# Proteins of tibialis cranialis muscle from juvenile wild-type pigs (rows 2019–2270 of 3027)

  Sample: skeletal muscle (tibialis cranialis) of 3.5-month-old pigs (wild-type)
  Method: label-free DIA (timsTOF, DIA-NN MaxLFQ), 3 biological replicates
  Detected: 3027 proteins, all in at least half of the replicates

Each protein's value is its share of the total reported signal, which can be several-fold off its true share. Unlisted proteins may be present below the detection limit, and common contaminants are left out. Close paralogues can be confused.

Transmembrane protein 11 (TMEM11): 17 ppm; LRP chaperone MESD (MESD): 17 ppm; GDP-L-fucose synthase (GFUS): 17 ppm; Outer mitochondrial transmembrane helix translocase (ATAD1): 17 ppm; E3 ubiquitin-protein ligase XIAP (XIAP): 17 ppm; Inactive dual specificity phosphatase 27 (STYXL2): 17 ppm; Multimerin-2 (MMRN2): 17 ppm; Probable cytosolic iron-sulfur protein assembly protein CIAO1 (CIAO1): 17 ppm; Adducin 3 (ADD3): 17 ppm; Chitinase domain-containing protein 1 (CHID1): 17 ppm; Chromatin target of PRMT1 (CHTOP): 17 ppm; Nardilysin (NRDC): 17 ppm; Enoyl-[acyl-carrier-protein] reductase, mitochondrial (MECR): 17 ppm; Serine/arginine repetitive matrix 2 (SRRM2): 17 ppm; Platelet endothelial cell adhesion molecule (PECAM1): 17 ppm; Sorting nexin-1 (SNX1): 17 ppm; CD93 molecule (CD93): 17 ppm.
Collagen alpha-1(XII) chain (COL12A1): 17 ppm, detected in 2 of 3; Large ribosomal subunit protein eL43 (RPL37A): 17 ppm; Metallo-beta-lactamase domain-containing protein 1 (MBLAC1): 17 ppm; non-specific serine/threonine protein kinase (SLK): 17 ppm; hexokinase (HK1): 17 ppm; Nucleoporin NUP53 (NUP35): 17 ppm; GDH/6PGL endoplasmic bifunctional protein (H6PD): 17 ppm; WD repeat and FYVE domain-containing protein 1 (WDFY1): 17 ppm; Proteasome subunit beta (PSMB8): 17 ppm; Protein VAC14 homolog (VAC14): 17 ppm, detected in 2 of 3; Exocyst complex component 1 (EXOC1): 17 ppm; Translation initiation factor eIF2 assembly protein (CDC123): 17 ppm; Mitochondrial antiviral signaling protein (MAVS): 17 ppm; Heterochromatin protein 1-binding protein 3 (HP1BP3): 17 ppm; Acyl-CoA dehydrogenase family member 10 (ACAD10): 17 ppm; Adenosine 5'-monophosphoramidase HINT3 (HINT3): 16 ppm; Perilipin-3 (PLIN3): 16 ppm.
Evolutionarily conserved signaling intermediate in Toll pathway, mitochondrial (ECSIT): 16 ppm; Mitochondrial adenyl nucleotide antiporter SLC25A24 (SLC25A24): 16 ppm; Mitochondrial ribosomal protein S22 (MRPS22): 16 ppm; Tripeptidyl-peptidase 1 (TPP1): 16 ppm; Charged multivesicular body protein 2B (CHMP2B): 16 ppm; Membrane-associated progesterone receptor component 1 (PGRMC1): 16 ppm; Prolactin regulatory element-binding protein (PREB): 16 ppm; Cell division cycle and apoptosis regulator protein 1 (CCAR1): 16 ppm; Very-long-chain (3R)-3-hydroxyacyl-CoA dehydratase (HACD1): 16 ppm, detected in 2 of 3; protein disulfide-isomerase (TMX3): 16 ppm; ATP-binding cassette sub-family F member 3 (ABCF3): 16 ppm; Phosphoribosyl pyrophosphate synthetase associated protein 1 (PRPSAP1): 16 ppm; Protein cereblon (CRBN): 16 ppm; Paraoxonase (PON3): 16 ppm; EH domain containing 4 (EHD4): 16 ppm; Ubiquitin carboxyl-terminal hydrolase (USP2): 16 ppm; Rho GTPase-activating protein 17 (ARHGAP17): 16 ppm.
Mitofusin 2 (MFN2): 16 ppm; Histone-arginine methyltransferase CARM1 (CARM1): 16 ppm; IST1 homolog (IST1): 16 ppm; Transcriptional coactivator YAP1 (YAP1): 16 ppm; Ubiquitin carboxyl-terminal hydrolase 24 (USP24): 16 ppm; Protein kinase C and casein kinase substrate in neurons 2 (PACSIN2): 16 ppm; Beta-2-syntrophin (SNTB2): 16 ppm; RNA-binding protein 3 (RBM3): 16 ppm; Hepatocyte growth factor-regulated tyrosine kinase substrate (HGS): 16 ppm; NudC domain-containing protein 1 (NUDCD1): 16 ppm; Protein argonaute-2 (AGO2): 16 ppm; SURF1-like protein (SURF1): 16 ppm; ERO1-like protein alpha (ERO1A): 16 ppm; Trafficking protein particle complex subunit 3 (TRAPPC3): 16 ppm; GDP-fucose protein O-fucosyltransferase 1 (POFUT1): 16 ppm; m7GpppX diphosphatase (DCPS): 16 ppm; ADP-ribosylation factor-like protein 3 (ARL3): 16 ppm.
Centromere protein V (CENPV): 16 ppm; High mobility group protein B2 (HMGB2): 16 ppm; Protein enabled homolog (ENAH): 16 ppm; CLIP-associating protein 1 (CLASP1): 16 ppm; 3-ketoacyl-CoA thiolase, peroxisomal isoform X1 (ACAA1): 16 ppm; procollagen galactosyltransferase (COLGALT1): 16 ppm; Cytoplasmic FMR1-interacting protein (CYFIP1): 16 ppm; Transmembrane protein 33 (TMEM33): 16 ppm; Optineurin (OPTN): 16 ppm; Serine protease HTRA2, mitochondrial (HTRA2): 16 ppm; FGGY carbohydrate kinase domain-containing protein (FGGY): 16 ppm; Exopolyphosphatase PRUNE1 (PRUNE1): 16 ppm; Hsp90 co-chaperone Cdc37-like 1 (CDC37L1): 16 ppm; AHNAK nucleoprotein (AHNAK): 16 ppm; Myosin-10 (A0A5G2R6H9): 16 ppm; Gamma-glutamylcyclotransferase (GGCT): 16 ppm; Phosphoglucomutase 2 (PGM2): 16 ppm.
Paraspeckle component 1 (PSPC1): 16 ppm; RING-type E3 ubiquitin transferase (TRIM63): 16 ppm; Cullin-1 (CUL1): 16 ppm; Glucosamine-6-phosphate isomerase (GNPDA2): 16 ppm; UDP-glucose 6-dehydrogenase (UGDH): 16 ppm; TBC1 domain family member 4 (TBC1D4): 16 ppm; Casein kinase II subunit alpha (CSNK2A1): 15 ppm; Cell cycle and apoptosis regulator 2 (CCAR2): 15 ppm; CCHC-type zinc finger nucleic acid binding protein (CNBP): 15 ppm; ADP-ribosylhydrolase ARH1 (ADPRH): 15 ppm; Disco interacting C (DIP2C): 15 ppm; Acrosin (CFI): 15 ppm; Ribosomal protein S6 kinase beta-2 (RPS6KB2): 15 ppm; Signal transducing adaptor molecule (STAM): 15 ppm; protein-histidine N-methyltransferase (SETD3): 15 ppm; TNF receptor-associated factor 6 (TRAF6): 15 ppm; BRISC and BRCA1-A complex member 2 (BABAM2): 15 ppm.
Adipose-secreted signaling protein (ADISSP): 15 ppm; Charged multivesicular body protein 5 (CHMP5): 15 ppm; Epidermal growth factor receptor pathway substrate 15 (EPS15): 15 ppm; Clathrin light chain (CLTA): 15 ppm, detected in 2 of 3; RNA-binding protein 14 (RBM14): 15 ppm; E3 ubiquitin-protein ligase (HECTD1): 15 ppm; RB binding protein 7, chromatin remodeling factor (RBBP7): 15 ppm; Endoribonuclease LACTB2 (LACTB2): 15 ppm; Extended synaptotagmin-1 (ESYT1): 15 ppm; Sorting nexin-27 (SNX27): 15 ppm; Kallikrein B1 (KLKB1): 15 ppm; ADP-ribosylation factor 6 (ARF6): 15 ppm; CCA tRNA nucleotidyltransferase 1, mitochondrial (TRNT1): 15 ppm; Torsin-1A-interacting protein 1 (TOR1AIP1): 15 ppm; ceramidase (ASAH1): 15 ppm; peptidylprolyl isomerase (FKBP9): 15 ppm; Mitochondrial import inner membrane translocase subunit TIM50 (TIMM50): 15 ppm.
Gamma-interferon-inducible-lysosomal thiol reductase (IFI30): 15 ppm; Sorting nexin 18 (SNX18): 15 ppm; Heat shock protein family A (Hsp70) member 12B (HSPA12B): 15 ppm; Tropomodulin 3 (TMOD3): 15 ppm; Perilipin-2 (PLIN2): 15 ppm; Core-binding factor subunit beta (CBFB): 15 ppm; Lysosome-associated membrane glycoprotein 2 (LAMP2): 15 ppm, detected in 2 of 3; RNA-binding protein with serine-rich domain 1 (RNPS1): 15 ppm; LEM domain-containing protein 2 (LEMD2): 15 ppm; Glutathione S-transferase 3, mitochondrial (MGST3): 15 ppm, detected in 2 of 3; Pyridoxal kinase (PDXK): 15 ppm; ADP ribosylation factor interacting protein 1 (ARFIP1): 15 ppm; Calponin-2 (CNN2): 15 ppm; 2'-5'-oligoadenylate synthase 1 (OAS1): 15 ppm; U6 snRNA-associated Sm-like protein LSm6 (LSM6): 15 ppm; UDP-N-acetylglucosamine pyrophosphorylase 1 (UAP1): 15 ppm; FAS-associated death domain protein (FADD): 15 ppm.
Small nuclear ribonucleoprotein F (SNRPF): 15 ppm; KH domain-containing RNA-binding protein QKI (QKI): 15 ppm; Thiopurine S-methyltransferase (TPMT): 15 ppm; Programmed cell death protein 4 (PDCD4): 15 ppm; DDB1- and CUL4-associated factor 7 (DCAF7): 15 ppm; Regulator of chromosome condensation (RCC1): 15 ppm; RUN and FYVE domain-containing protein 1 (RUFY1): 15 ppm; Transport and golgi organization 2 homolog (TANGO2): 15 ppm; Filamin A interacting protein 1 (FILIP1): 15 ppm; Fibulin-1 (FBLN1): 15 ppm; Ig-like domain-containing protein (A0A8W4FGK7): 15 ppm; GrpE protein homolog (GRPEL1): 15 ppm; LIM and senescent cell antigen-like-containing domain protein (LIMS1): 15 ppm; Myogenesis-regulating glycosidase (MYORG): 14 ppm; Serpin peptidase inhibitor, clade B (ovalbumin), member 9 (SERPINB9): 14 ppm; (E3-independent) E2 ubiquitin-conjugating enzyme (UBE2O): 14 ppm; tRNA (cytosine(34)-C(5))-methyltransferase (NSUN2): 14 ppm.
RING-type E3 ubiquitin transferase (TRIM55): 14 ppm; Coatomer subunit gamma (COPG2): 14 ppm; Coatomer subunit zeta (COPZ1): 14 ppm; Caspase recruitment domain-containing protein 19 (CARD19): 14 ppm; Epsin 1 (EPN1): 14 ppm; Signal transducer and activator of transcription 3 (STAT3): 14 ppm; Pre-mRNA-processing factor 6 (PRPF6): 14 ppm; protein disulfide-isomerase (CRELD1): 14 ppm; Vacuolar protein sorting-associated protein 28 homolog (VPS28): 14 ppm; 3-oxoacyl-[acyl-carrier-protein] reductase (CBR4): 14 ppm; Reticulocalbin-1 (RCN1): 14 ppm; Ubiquitin-fold modifier-conjugating enzyme 1 (UFC1): 14 ppm; Polymerase delta-interacting protein 2 (POLDIP2): 14 ppm; Acetyl-CoA acetyltransferase 2 (ACAT2): 14 ppm; Lysosomal alpha-glucosidase (GAA): 14 ppm; ATPase H+ transporting V1 subunit E1 (ATP6V1E1): 14 ppm; Dolichol-phosphate mannosyltransferase subunit 1 (DPM1): 14 ppm.
Apolipoprotein B (APOB): 14 ppm, detected in 2 of 3; Carboxylic ester hydrolase (CES1): 14 ppm; DnaJ homolog subfamily B member 11 (DNAJB11): 14 ppm; Single-stranded DNA-binding protein (SSBP1): 14 ppm; Beta-centractin (ACTR1B): 14 ppm; Protein kinase cAMP-dependent type II regulatory subunit beta (PRKAR2B): 14 ppm; Protein deacetylase HDAC6 (HDAC6): 14 ppm; Signal recognition particle subunit SRP72 (SRP72): 14 ppm; Alpha-L-fucosidase (FUCA2): 14 ppm; Ezrin (EZR): 14 ppm; Phosphatidylcholine transfer protein (PCTP): 14 ppm; Tankyrase 1-binding protein C-terminal domain-containing protein (A0A286ZK70): 14 ppm; RNA polymerase-associated protein RTF1 homolog (RTF1): 14 ppm, detected in 2 of 3; Regulation of nuclear pre-mRNA domain-containing protein (RPRD1B): 14 ppm; SRP receptor subunit alpha (SRPRA): 14 ppm, detected in 2 of 3; Exportin-T (XPOT): 14 ppm; Mitochondrial peptide methionine sulfoxide reductase (MSRA): 14 ppm, detected in 2 of 3.
Protein 4.1 (EPB41): 14 ppm; Monocyte differentiation antigen CD14 (CD14): 14 ppm; Ubiquitin carboxyl-terminal hydrolase (USP13): 14 ppm; Cytoglobin (CYGB): 14 ppm; Large ribosomal subunit protein uL11m (MRPL11): 14 ppm; SELENOT: 14 ppm; Proteasome 26S subunit, non-ATPase 10 (PSMD10): 14 ppm; Small ribosomal subunit protein uS12 (RPS23): 14 ppm; Golgi-specific brefeldin A-resistance guanine nucleotide exchange factor 1 (GBF1): 14 ppm; Nuclear factor 1 (NFIB): 14 ppm; Serine/threonine-protein kinase WNK1 (WNK1): 14 ppm; Nicotinamide-nucleotide adenylyltransferase (NMNAT3): 14 ppm; Aminopeptidase B (RNPEP): 14 ppm; N-terminal amino-acid N(alpha)-acetyltransferase NatA (NAA10): 14 ppm; Methyl-CpG-binding protein 2 (MECP2): 14 ppm; Kinesin light chain (KLC4): 14 ppm; Cordon-bleu WH2 repeat protein (A0A8W4FKB0): 14 ppm.
Ubiquitin carboxyl-terminal hydrolase 7 (USP7): 14 ppm; Phosphoinositide phospholipase C (PLCD1): 14 ppm; ERI1 exoribonuclease family member 3 (ERI3): 14 ppm; Septin 9 (SEPTIN9): 14 ppm; Small ribosomal subunit protein mS39 (PTCD3): 14 ppm; Ataxin 2 like (ATXN2L): 14 ppm; Vacuolar-sorting protein SNF8 (SNF8): 14 ppm; Protein N-terminal asparagine amidohydrolase (NTAN1): 14 ppm; UEV and lactate/malate dehyrogenase domains (UEVLD): 14 ppm; Zona occludens protein 1 (TJP1): 14 ppm; Mitogen-activated protein kinase (MAPK1): 13 ppm; Lectin, mannose binding 1 (LMAN1): 13 ppm; TAR DNA-binding protein 43 (TARDBP): 13 ppm; Interferon induced protein 44 like (IFI44L): 13 ppm; Fructose-2,6-bisphosphatase TIGAR (TIGAR): 13 ppm; Complement C1s subcomponent (C1S): 13 ppm; Tryptophan--tRNA ligase, mitochondrial (WARS2): 13 ppm.
Nuclear pore complex protein Nup93 (NUP93): 13 ppm; D-ribitol-5-phosphate cytidylyltransferase (CRPPA): 13 ppm; Threonine synthase-like 2 (THNSL2): 13 ppm; medium-chain acyl-CoA ligase (ACSM5): 13 ppm, detected in 2 of 3; Heat shock 70 kDa protein 12A (HSPA12A): 13 ppm; BLOC-1-related complex subunit 5 (BORCS5): 13 ppm; Proline rich coiled-coil 2C (PRRC2C): 13 ppm; Pre-mRNA 3'-end-processing factor FIP1 (FIP1L1): 13 ppm; Coatomer subunit epsilon (COPE): 13 ppm; PAT complex subunit CCDC47 (CCDC47): 13 ppm; Protein phosphatase 6 regulatory subunit 3 (PPP6R3): 13 ppm; Ras-related protein Rab-3A (RAB3A): 13 ppm; Splicing factor 3a subunit 3 (SF3A3): 13 ppm; Lactoperoxidase (PXDN): 13 ppm; Transmembrane p24 trafficking protein 4 (TMED4): 13 ppm, detected in 2 of 3; 54 kDa nucleoporin (NUP54): 13 ppm; Ceramide transfer protein (CERT1): 13 ppm.
DIS3-like exonuclease 2 (DIS3L2): 13 ppm; Carbonic anhydrase 4 (CA4): 13 ppm, detected in 2 of 3; AP2-associated protein kinase 1 (AAK1): 13 ppm; UBE2G1: 13 ppm, detected in 2 of 3; Tubulin gamma chain (TUBG1): 13 ppm, detected in 2 of 3; Bifunctional phosphoribosylaminoimidazole carboxylase/phosphoribosylaminoimidazole succinocarboxamide synthetase (PAICS): 13 ppm; WD repeat domain 5 (WDR5): 13 ppm, detected in 2 of 3; V-type proton ATPase subunit F (ATP6V1F): 13 ppm; Protein transport protein Sec31A (SEC31B): 13 ppm; E2 NEDD8-conjugating enzyme (UBE2F): 13 ppm; SEC24 homolog A, COPII coat complex component (SEC24A): 13 ppm; BOS complex subunit NCLN (NCLN): 13 ppm; DCC-interacting protein 13-beta (APPL2): 13 ppm, detected in 2 of 3; Caspase-3 (CASP3): 13 ppm.